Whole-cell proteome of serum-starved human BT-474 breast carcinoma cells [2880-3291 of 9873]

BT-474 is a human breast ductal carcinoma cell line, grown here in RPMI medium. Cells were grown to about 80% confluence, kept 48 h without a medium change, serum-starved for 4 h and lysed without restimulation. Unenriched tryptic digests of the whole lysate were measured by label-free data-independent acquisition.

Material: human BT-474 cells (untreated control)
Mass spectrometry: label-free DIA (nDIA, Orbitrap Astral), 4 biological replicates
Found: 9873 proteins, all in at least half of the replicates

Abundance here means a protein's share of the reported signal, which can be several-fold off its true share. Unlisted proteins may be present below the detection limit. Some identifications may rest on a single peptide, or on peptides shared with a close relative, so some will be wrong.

Gene	Accession	Amount (ppm)	Seen in
AGPAT3	Q9NRZ7	49	4/4
LIMS1	P48059	49	4/4
NCOA5	Q9HCD5	49	4/4
GOLGB1	Q14789	49	4/4
POLD3	Q15054	49	4/4
TEX264	Q9Y6I9	49	4/4
ISCA2	Q86U28	49	4/4
TOLLIP	Q9H0E2	49	4/4
SDAD1	Q9NVU7	49	4/4
NIF3L1	Q9GZT8	49	4/4
EXOSC6	Q5RKV6	49	4/4
NOP16	Q9Y3C1	49	4/4
COG2	Q14746	49	4/4
MRPL27	Q9P0M9	49	4/4
APPL1	Q9UKG1	49	4/4
MCRIP1	C9JLW8	49	4/4
CBS	P35520	49	4/4
LSR	Q86X29	49	4/4
HAX1	O00165	49	4/4
TRAF2	Q12933	49	4/4
NDUFAF4	Q9P032	49	4/4
MARCHF5	Q9NX47	49	4/4
C11orf54	Q9H0W9	49	4/4
PPP1R13L	Q8WUF5	49	4/4
PCID2	Q5JVF3	49	4/4
GLB1	P16278	49	4/4
ERAL1	O75616	49	4/4
SDF2L1	Q9HCN8	49	4/4
ATP6AP1	Q15904	49	4/4
FHOD1	Q9Y613	49	4/4
YIPF6	Q96EC8	49	4/4
COG1	Q8WTW3	49	4/4
SPOUT1	Q5T280	49	4/4
EFL1	Q7Z2Z2	49	4/4
WIZ	O95785	49	4/4
TBCC	Q15814	49	4/4
TRIP6	Q15654	49	4/4
WIPF2	Q8TF74	49	4/4
PTPN6	P29350	49	4/4
SETD7	Q8WTS6	49	4/4
EXOSC10	Q01780	49	4/4
FTSJ1	Q9UET6	49	4/4
TTC9C	Q8N5M4	49	4/4
GOLGA3	Q08378	49	4/4
NUDCD3	Q8IVD9	49	4/4
HS3ST3B1	Q9Y662	48	4/4
WAC	Q9BTA9	48	4/4
MMAB	Q96EY8	48	4/4
AVL9	Q8NBF6	48	4/4
DCAF7	P61962	48	4/4
MTHFS	P49914	48	4/4
MRPL2	Q5T653	48	4/4
ORMDL1	Q9P0S3	48	4/4
RAB27B	O00194	48	4/4
EPB41L2	O43491	48	4/4
MRPL41	Q8IXM3	48	4/4
TRPM2	O94759	48	2/4
TRNT1	Q96Q11	48	4/4
STAU2	Q9NUL3	48	4/4
HARS2	P49590	48	4/4
PSMD10	O75832	48	4/4
TP53I11	O14683	48	4/4
LARP7	Q4G0J3	48	4/4
PIGT	Q969N2	48	4/4
ORC4	O43929	48	4/4
DDX49	Q9Y6V7	48	4/4
CHP1	Q99653	48	4/4
MLPH	Q9BV36	48	4/4
INTS13	Q9NVM9	48	4/4
BRD1	O95696	48	4/4
CRNKL1	Q9BZJ0	48	4/4
NAA20	P61599	48	4/4
POLR1D	P0DPB6	48	4/4
MRPS11	P82912	48	4/4
TMEM258	P61165	48	4/4
NOSIP	Q9Y314	48	4/4
DOHH	Q9BU89	48	4/4
ADISSP	Q9GZN8	48	4/4
AACS	Q86V21	48	4/4
MYO1D	O94832	48	4/4
COG5	Q9UP83	48	4/4
GGPS1	O95749	48	4/4
POLR2K	P53803	48	4/4
KHDRBS3	O75525	48	4/4
SRPK2	P78362	48	4/4
PIP4K2B	P78356	48	4/4
RDH13	Q8NBN7	48	4/4
NDUFS6	O75380	48	4/4
TPMT	P51580	48	4/4
DPF2	Q92785	47	4/4
KDM3B	Q7LBC6	47	4/4
RAF1	P04049	47	4/4
KIF1A	Q12756	47	4/4
SLC12A5	Q9H2X9	47	4/4
OAT	P04181	47	4/4
LCLAT1	Q6UWP7	47	4/4
CIAO1	O76071	47	4/4
UBXN6	Q9BZV1	47	4/4
COG4	Q9H9E3	47	4/4
MOB4	Q9Y3A3	47	4/4
C11orf98	E9PRG8	47	4/4
WSCD1	Q658N2	47	4/4
MRPS24	Q96EL2	47	4/4
CHMP3	Q9Y3E7	47	4/4
SCAF4	O95104	47	4/4
LDAH	Q9H6V9	47	4/4
TTC19	Q6DKK2	47	4/4
NCAPG	Q9BPX3	47	4/4
MDC1	Q14676	47	4/4
CAPS	Q13938	47	4/4
RAB43	Q86YS6	47	4/4
LRPAP1	P30533	47	4/4
PSAP	P07602	47	4/4
STXBP1	P61764	47	4/4
RAB4B	P61018	47	4/4
UBE2G1	P62253	47	4/4
XRN1	Q8IZH2	47	4/4
LHX9	Q9NQ69	47	4/4
TMEM65	Q6PI78	47	4/4
AGO1	Q9UL18	47	4/4
HK2	P52789	47	4/4
NECAP2	Q9NVZ3	47	4/4
ZMYND8	Q9ULU4	47	4/4
AHNAK2	Q8IVF2	47	4/4
GTF3C1	Q12789	47	4/4
ESRRB	O95718	47	4/4
PARN	O95453	47	4/4
CWF19L1	Q69YN2	47	4/4
MYO18A	Q92614	47	4/4
SEL1L	Q9UBV2	47	4/4
DLG4	P78352	47	3/4
ORC2	Q13416	47	4/4
UQCR10	Q9UDW1	47	4/4
PRC1	O43663	46	4/4
GRK2	P25098	46	4/4
CEP170	Q5SW79	46	4/4
ATG9A	Q7Z3C6	46	4/4
SRCIN1	Q9C0H9	46	4/4
NUDT16L1	Q9BRJ7	46	4/4
SUPV3L1	Q8IYB8	46	4/4
TSC22D1	Q15714	46	4/4
GLA	P06280	46	4/4
EIF2B2	P49770	46	4/4
PIK3C3	Q8NEB9	46	4/4
RAI14	Q9P0K7	46	4/4
NRCAM	Q92823	46	4/4
ACSF3	Q4G176	46	4/4
DLGAP4	Q9Y2H0	46	4/4
CIAO2A	Q9H5X1	46	4/4
DHX16	O60231	46	4/4
FAM91A1	Q658Y4	46	4/4
YTHDF1	Q9BYJ9	46	4/4
AUP1	Q9Y679	46	4/4
KNTC1	P50748	46	4/4
DPYSL3	Q14195	46	4/4
CDCP1	Q9H5V8	46	4/4
POLR2F	P61218	46	4/4
IPO8	O15397	46	4/4
UPF2	Q9HAU5	46	4/4
PATL1	Q86TB9	46	4/4
TAMM41	Q96BW9	46	4/4
CDC42BPB	Q9Y5S2	46	4/4
UBE3C	Q15386	46	4/4
MCL1	Q07820	46	4/4
TXN2	Q99757	46	4/4
GOLIM4	O00461	46	4/4
KRT71	Q3SY84	46	4/4
MIA3	Q5JRA6	46	4/4
SPTLC1	O15269	46	4/4
MFN1	Q8IWA4	46	4/4
POLD2	P49005	46	4/4
CHMP2A	O43633	46	4/4
TRRAP	Q9Y4A5	46	4/4
NRM	Q8IXM6	46	4/4
CEPT1	Q9Y6K0	46	4/4
OSTC	Q9NRP0	46	4/4
NIT1	Q86X76	46	4/4
MGAT2	Q10469	46	4/4
UTP4	Q969X6	46	4/4
AP1G2	O75843	46	4/4
PLOD1	Q02809	46	4/4
GINS3	Q9BRX5	46	4/4
SIPA1L3	O60292	46	4/4
PEX14	O75381	46	4/4
TOR1A	O14656	46	4/4
MATK	P42679	46	4/4
ADAM10	O14672	45	4/4
CFAP20	Q9Y6A4	45	4/4
SNTB2	Q13425	45	4/4
SMPD4	Q9NXE4	45	4/4
UNC119B	A6NIH7	45	4/4
MOB1A	Q9H8S9	45	4/4
QNG1	Q5T6V5	45	4/4
DIP2A	Q14689	45	4/4
LRSAM1	Q6UWE0	45	4/4
MAPK4	P31152	45	4/4
PBK	Q96KB5	45	4/4
MED23	Q9ULK4	45	4/4
RNF40	O75150	45	4/4
AKT1S1	Q96B36	45	4/4
KATNAL2	Q8IYT4	45	3/4
DOP1B	Q9Y3R5	45	4/4
DDX24	Q9GZR7	45	4/4
LAMB1	P07942	45	4/4
GNG7	O60262	45	4/4
ANLN	Q9NQW6	45	4/4
URB2	Q14146	45	4/4
CANT1	Q8WVQ1	45	4/4
PKP2	Q99959	45	4/4
SNRPC	P09234	45	4/4
PRKCI	P41743	45	4/4
NDUFB6	O95139	45	4/4
SNX15	Q9NRS6	45	4/4
EVPL	Q92817	45	4/4
TEX10	Q9NXF1	45	4/4
ARHGEF16	Q5VV41	45	4/4
COIL	P38432	45	4/4
PSME3IP1	Q9GZU8	45	4/4
EXOSC5	Q9NQT4	45	4/4
PTRH1	Q86Y79	45	4/4
LGALS3BP	Q08380	45	4/4
WDR33	Q9C0J8	45	4/4
UTP20	O75691	45	4/4
B4GALNT2	Q8NHY0	45	4/4
GSTT1	P30711	45	4/4
PITPNA	Q00169	45	4/4
CC2D1A	Q6P1N0	45	4/4
SHOC2	Q9UQ13	45	4/4
COMMD2	Q86X83	44	4/4
DSC2	Q02487	44	4/4
ANK2	Q01484	44	4/4
ARID1A	O14497	44	4/4
ZPR1	O75312	44	4/4
SPIN1	Q9Y657	44	4/4
EXOSC8	Q96B26	44	4/4
SVIP	Q8NHG7	44	4/4
ZFPL1	O95159	44	4/4
CLP1	Q92989	44	4/4
CRTC1	Q6UUV9	44	4/4
IMPACT	Q9P2X3	44	4/4
RBPJ	Q06330	44	4/4
TBC1D5	Q92609	44	4/4
ANKHD1	Q8IWZ3	44	4/4
EARS2	Q5JPH6	44	4/4
NACC1	Q96RE7	44	4/4
BLOC1S2	Q6QNY1	44	4/4
MYH1	P12882	44	4/4
BAG5	Q9UL15	44	4/4
AP3S1	Q92572	44	4/4
NCDN	Q9UBB6	44	4/4
POLR2J2	Q9GZM3	44	4/4
PACS1	Q6VY07	44	4/4
SYNRG	Q9UMZ2	44	4/4
DNAJC3	Q13217	44	4/4
PPM1B	O75688	44	4/4
ATP6V1B1	P15313	44	4/4
CCDC93	Q567U6	44	4/4
ZNF185	O15231	44	4/4
PLCB4	Q15147	44	4/4
PPM1A	P35813	44	4/4
CLU	P10909	44	4/4
PIK3C2A	O00443	44	4/4
KIFBP	Q96EK5	44	4/4
GOPC	Q9HD26	44	4/4
GRHL2	Q6ISB3	44	4/4
RNASEH2A	O75792	44	4/4
RRP7A	Q9Y3A4	44	4/4
RABEP2	Q9H5N1	44	4/4
M6PR	P20645	44	4/4
UHRF1	Q96T88	44	4/4
PNMA2	Q9UL42	44	4/4
INTS7	Q9NVH2	44	4/4
KIF1C	O43896	43	4/4
WDR11	Q9BZH6	43	4/4
COMMD10	Q9Y6G5	43	4/4
RCOR3	Q9P2K3	43	4/4
CREBBP	Q92793	43	4/4
RAB17	Q9H0T7	43	4/4
RBM12B	Q8IXT5	43	4/4
ABAT	P80404	43	4/4
NUMB	P49757	43	4/4
STK25	O00506	43	4/4
MINPP1	Q9UNW1	43	4/4
POLA2	Q14181	43	4/4
NBAS	A2RRP1	43	4/4
SMYD5	Q6GMV2	43	4/4
FUT8	Q9BYC5	43	4/4
CCDC86	Q9H6F5	43	4/4
LTV1	Q96GA3	43	4/4
RHOC	P08134	43	4/4
NF1	P21359	43	4/4
PPP2R2D	Q66LE6	43	4/4
STK39	Q9UEW8	43	4/4
LIPA	P38571	43	4/4
NUDT2	P50583	43	4/4
PRORP	O15091	43	4/4
MEN1	O00255	43	4/4
NAGA	P17050	43	4/4
PRCP	P42785	43	4/4
SLC44A2	Q8IWA5	43	4/4
SMG8	Q8ND04	43	4/4
CLMN	Q96JQ2	43	4/4
GABPA	Q06546	43	4/4
TMEM30A	Q9NV96	43	4/4
RBM22	Q9NW64	43	4/4
PIGS	Q96S52	43	4/4
RNASEH2C	Q8TDP1	43	4/4
UQCC3	Q6UW78	43	4/4
ATP2B1	P20020	43	4/4
FASTKD2	Q9NYY8	43	4/4
EXOSC2	Q13868	43	4/4
GEMIN5	Q8TEQ6	43	4/4
CWC15	Q9P013	43	4/4
PUDP	Q08623	43	4/4
EPN1	Q9Y6I3	43	4/4
AK6	Q9Y3D8	42	4/4
RHBDD2	Q6NTF9	42	4/4
CBFB	Q13951	42	4/4
NKRF	O15226	42	4/4
VMP1	Q96GC9	42	4/4
MRPL48	Q96GC5	42	4/4
AGO2	Q9UKV8	42	4/4
PTGR3	Q8N4Q0	42	4/4
GRIPAP1	Q4V328	42	4/4
HDHD3	Q9BSH5	42	4/4
APIP	Q96GX9	42	4/4
RBM19	Q9Y4C8	42	4/4
POGLUT1	Q8NBL1	42	4/4
RBM33	Q96EV2	42	4/4
ALG8	Q9BVK2	42	4/4
ABI1	Q8IZP0	42	4/4
COQ9	O75208	42	4/4
HMMR	O75330	42	4/4
ARL5A	Q9Y689	42	4/4
STRN4	Q9NRL3	42	4/4
EXOSC7	Q15024	42	4/4
RB1	P06400	42	4/4
OTUD6B	Q8N6M0	42	4/4
RCL1	Q9Y2P8	42	4/4
CPD	O75976	42	4/4
RPP38	P78345	42	4/4
ALDH1B1	P30837	42	4/4
VPS51	Q9UID3	42	4/4
SPAG1	Q07617	42	4/4
USP4	Q13107	42	4/4
TMTC3	Q6ZXV5	42	4/4
DHX57	Q6P158	42	4/4
PLK1	P53350	42	4/4
SAP130	Q9H0E3	42	4/4
RPS6KB2	Q9UBS0	42	4/4
ACTR10	Q9NZ32	42	4/4
RPS6KA4	O75676	42	4/4
SETX	Q7Z333	42	4/4
GEMIN2	O14893	42	4/4
LAMTOR4	Q0VGL1	42	4/4
EFHD1	Q9BUP0	42	4/4
DNAJB12	Q9NXW2	42	4/4
WDR46	O15213	42	4/4
CCDC134	Q9H6E4	42	4/4
PUM1	Q14671	42	4/4
VPS33A	Q96AX1	42	4/4
ABI2	Q9NYB9	42	4/4
HLTF	Q14527	42	4/4
PCYT1A	P49585	42	4/4
RFT1	Q96AA3	42	4/4
CXADR	P78310	42	4/4
EXOC7	Q9UPT5	42	4/4
WDR70	Q9NW82	42	4/4
DNTTIP2	Q5QJE6	42	4/4
MPZL1	O95297	42	4/4
ZAP70	P43403	42	4/4
YIF1B	Q5BJH7	42	4/4
DNAJC19	Q96DA6	42	4/4
NOP14	P78316	42	4/4
ATP5F1E/ATP5F1EP2	P56381	42	4/4
UFSP2	Q9NUQ7	41	4/4
ZRANB2	O95218	41	4/4
MORC2	Q9Y6X9	41	4/4
TMEM245	Q9H330	41	4/4
FAM210A	Q96ND0	41	4/4
UBR7	Q8N806	41	4/4
CRYZL1	O95825	41	4/4
HID1	Q8IV36	41	4/4
GPNMB	Q14956	41	4/4
ATP6AP2	O75787	41	4/4
COG3	Q96JB2	41	4/4
MOCS3	O95396	41	4/4
BCR	P11274	41	4/4
AKAP8	O43823	41	4/4
LIN7C	Q9NUP9	41	4/4
ATG16L1	Q676U5	41	4/4
RIF1	Q5UIP0	41	4/4
MAN1B1	Q9UKM7	41	4/4
FMR1	Q06787	41	4/4
SHANK2	Q9UPX8	41	4/4
MAPK10	P53779	41	4/4
FBXL20	Q96IG2	41	4/4
TMEM70	Q9BUB7	41	4/4
POLR1F	Q3B726	41	4/4
ELMO3	Q96BJ8	41	4/4
QTRT2	Q9H974	41	4/4
TAF9	Q16594	41	4/4
NFIA	Q12857	41	4/4
KEAP1	Q14145	41	4/4
TMX4	Q9H1E5	41	4/4
MTA1	Q13330	41	4/4
YTHDC1	Q96MU7	41	4/4
RRAGD	Q9NQL2	41	4/4
ATAD2B	Q9ULI0	41	4/4
TIMM29	Q9BSF4	41	4/4
TGOLN2	O43493	41	4/4
IDH3G	P51553	41	4/4